Eva1b, Protein eva-1 homolog B in Mus musculus

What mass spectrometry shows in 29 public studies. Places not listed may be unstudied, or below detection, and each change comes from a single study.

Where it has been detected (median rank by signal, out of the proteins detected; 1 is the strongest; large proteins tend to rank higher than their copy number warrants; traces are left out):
glomerulus  #1100 of 6300 (3 studies, 200 to 3000)
kidney glomerulus  #1500 of 8800 (1 study)
mesangial cells  #1100 of 3500 (1 study)
brain endothelial cells  #2000 of 4900 (2 studies, 1900 to 2100)
3T3-L1 adipocytes  #1600 of 3000 (1 study)
glomerular endothelial cells  #2300 of 4000 (1 study)
lung  #3000 of 6600 (7 studies, 520 to 5400)
embryonic fibroblasts  #3900 of 8800 (1 study)
aorta  #2700 of 4200 (2 studies, 2400 to 3000)
glomeruli  #4600 of 9700 (1 study)
kidney  #3400 of 5100 (3 studies, 3400 to 3500)

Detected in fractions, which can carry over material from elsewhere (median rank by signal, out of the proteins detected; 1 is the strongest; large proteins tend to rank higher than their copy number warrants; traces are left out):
B16-F1R2 cells, extracellular vesicles  #210 of 1500 (1 study)
B16-F10 cells, extracellular vesicles  #340 of 1500 (1 study)
B16-F1 cells, extracellular vesicles  #390 of 1500 (1 study)

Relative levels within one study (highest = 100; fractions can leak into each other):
mesangial cells 100, glomerular endothelial cells 21, podocytes 14

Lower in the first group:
Slc33a1 knockout with empty vector vs Slc33a1 cDNA add-back, in Slc33a1 knockout KPK mouse lung cancer cells: 1.7x (n=3)
old (24 months) vs young (3 months), in whole lung of C57BL/6 mice: quantified only in young (n=4)
bleomycin vs saline, in Vcan heterozygous mice, in lung tissue of mice: 1.9x (n=3)
high-fat diet vs control diet, in visceral white adipose tissue of adult male C57BL/6 mice: 3.7x (n=6)

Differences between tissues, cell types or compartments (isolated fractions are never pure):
kidney vs liver, ZT4, in Mus musculus nuclear extract: quantified only in Kidney ZT4 (n=3)
lung vs liver, ZT7, in Mus musculus nuclear extract: quantified only in Lung ZT7 (n=3)
mesangial cells vs endothelial cells, in Mus musculus: 4.4x higher (n=5)
exosomes vs parental cell lysate, in Mus musculus T-cell blasts: quantified only in CD8 exosomes (n=3)

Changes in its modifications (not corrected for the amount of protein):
S70 phosphorylation (Q8K2Y3): insulin (100 nM, 10 min) vs no insulin, in antimycin A-treated cells, in mouse 3T3-L1 adipocytes differentiated in culture: 3.9x higher (n=4)
S70 phosphorylation (Q8K2Y3): dexamethasone vs untreated, both unstimulated, in mouse 3T3-L1 adipocytes differentiated in culture: 3.3x higher (n=4)
S71 phosphorylation (Q8K2Y3): dexamethasone vs untreated, both insulin-stimulated, in mouse 3T3-L1 adipocytes differentiated in culture: 2.3x higher (n=4)
S71 phosphorylation (Q8K2Y3): dexamethasone vs untreated, both unstimulated, in mouse 3T3-L1 adipocytes differentiated in culture: 4.1x higher (n=4)
T103 phosphorylation (Q8K2Y3): 450 mOsm/l medium vs 350 mOsm/l control, both at 37 °C, in quiescent primary lung fibroblasts from mice, grown to confluence in culture: 1.5x lower (n=2)
T149 phosphorylation (Q8K2Y3): insulin (100 nM, 10 min) vs no insulin, in antimycin A-treated cells, in mouse 3T3-L1 adipocytes differentiated in culture: 1.8x lower (n=4)
T149 phosphorylation (Q8K2Y3): dexamethasone vs untreated, both insulin-stimulated, in mouse 3T3-L1 adipocytes differentiated in culture: 1.9x higher (n=4)
T149 phosphorylation (Q8K2Y3): TNF vs untreated, both insulin-stimulated, in mouse 3T3-L1 adipocytes differentiated in culture: 1.8x higher (n=4)
T149 phosphorylation (Q8K2Y3): TNF vs untreated, both unstimulated, in mouse 3T3-L1 adipocytes differentiated in culture: 2x higher (n=4)
T149 phosphorylation (UID133967): 1 Gy X-rays vs unirradiated, 5 min after irradiation, in mouse IB10 embryonic stem cells: 2.3x lower (n=6)
T157 phosphorylation (UID133969): 1 Gy X-rays vs unirradiated, 5 min after irradiation, in mouse IB10 embryonic stem cells: 2.2x lower (n=6)
T157 phosphorylation (Q8K2Y3): day 3 vs day 1 after plating, Erk1 R84H, in mouse NIH3T3 cell clones stably expressing human Erk1: 2.2x higher (n=3)
T72 phosphorylation (Q8K2Y3): dexamethasone vs untreated, both insulin-stimulated, in mouse 3T3-L1 adipocytes differentiated in culture: 4.4x higher (n=4)
T72 phosphorylation (Q8K2Y3): dexamethasone vs untreated, both unstimulated, in mouse 3T3-L1 adipocytes differentiated in culture: 6.2x higher (n=4)
T86 phosphorylation (Q8K2Y3): TNF vs untreated, both insulin-stimulated, in mouse 3T3-L1 adipocytes differentiated in culture: 1.8x higher (n=4)
T86 phosphorylation (Q8K2Y3): TNF vs untreated, both unstimulated, in mouse 3T3-L1 adipocytes differentiated in culture: 1.7x higher (n=4)
T86 phosphorylation (Q8K2Y3): 450 mOsm/l medium vs 350 mOsm/l control, both at 37 °C, in quiescent primary lung fibroblasts from mice, grown to confluence in culture: 1.4x lower (n=2)
T86 phosphorylation (Q8K2Y3): 32 °C vs 37 °C, both in 350 mOsm/l medium, in quiescent primary lung fibroblasts from mice, grown to confluence in culture: 1.5x lower (n=2)
T86 phosphorylation (Q8K2Y3): day 3 vs day 1 after plating, Erk1 R84H, in mouse NIH3T3 cell clones stably expressing human Erk1: 2.9x higher (n=3)
T88 phosphorylation (Q8K2Y3): day 3 vs day 1 after plating, Erk1 R84H, in mouse NIH3T3 cell clones stably expressing human Erk1: 2.2x higher (n=3)
T88 phosphorylation (Q8K2Y3): day 3 vs day 1 after plating, Erk1 R84S, in mouse NIH3T3 cell clones stably expressing human Erk1: 2.1x higher (n=3)